MMP0082, Glutamate synthase large subunit archaeal subunit 3, Methanococcus maripaludis [Q6M136]

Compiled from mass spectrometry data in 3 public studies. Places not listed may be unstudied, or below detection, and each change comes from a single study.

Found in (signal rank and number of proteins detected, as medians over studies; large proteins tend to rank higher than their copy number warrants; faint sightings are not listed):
- cultured cells  no. 180 of 730 (3 studies, 150 to 220)
- cultured cells (Methanococcus maripaludis with Desulfovibrio vulgaris)  no. 420 of 3000 (1 study)

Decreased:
- HR2 coculture sample 300 vs ancestral coculture — syntrophic coculture of Methanococcus maripaludis and Desulfovibrio vulgaris — 2-fold (n=5)
- HR2 coculture sample 1000 vs ancestral coculture — syntrophic coculture of Methanococcus maripaludis and Desulfovibrio vulgaris — 3.1-fold (n=5)